# Homo sapiens RSPH1 – Radial spoke head 1 homolog [Q8WYR4]

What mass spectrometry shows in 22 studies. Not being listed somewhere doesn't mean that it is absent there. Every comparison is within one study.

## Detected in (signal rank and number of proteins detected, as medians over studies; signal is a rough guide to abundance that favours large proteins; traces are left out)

nasal epithelium ALI culture: #250 of 4300 (1 study)
nasal epithelium ALI culture (Homo sapiens with Severe acute respiratory syndrome coronavirus 2): #280 of 4300 (1 study)
lung airway cells: #440 of 1500 (1 study)
upper respiratory tract swabs (Homo sapiens with Severe acute respiratory syndrome coronavirus 2): #400 of 1200 (1 study)
bronchoalveolar lavage fluid: #670 of 3200 (2 studies, 450 to 890)
air-liquid interface bronchial epithelial cultures (Homo sapiens with Rhinovirus C): #540 of 1900 (1 study)
sperm: #630 of 2600 (9 studies, middle half 430 to 900)
small airway: #710 of 2600 (1 study)
honeycomb cyst airway: #1600 of 3500 (1 study)
bronchial epithelial cells: #2000 of 3700 (1 study)
testis: #2500 of 5700 (1 study)
cerebral organoids: #3400 of 6900 (2 studies, 2100 to 4800)

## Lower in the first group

laser-microdissected epithelial cells from human fallopian tube lesions and high-grade serous carcinoma | STIL vs FOXJ1-negative epithelium | 2.4-fold (n=8)
laser-microdissected epithelial cells from human fallopian tube lesions and high-grade serous carcinoma | p53 signature vs FOXJ1-negative epithelium | 3.2-fold (n=5)
laser-microdissected epithelial cells from human fallopian tube lesions and high-grade serous carcinoma | invasive carcinoma vs FOXJ1-negative epithelium | 3.3-fold (n=6)
early-stage non-small cell lung cancer tumours | large cell carcinoma vs adenocarcinoma | 1.5-fold (n=22)

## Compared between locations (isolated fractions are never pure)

laser-microdissected epithelial cells from human fallopian tube lesions and high-grade serous carcinoma | FOXJ1-positive vs FOXJ1-negative epithelium | 3.1-fold higher (n=25)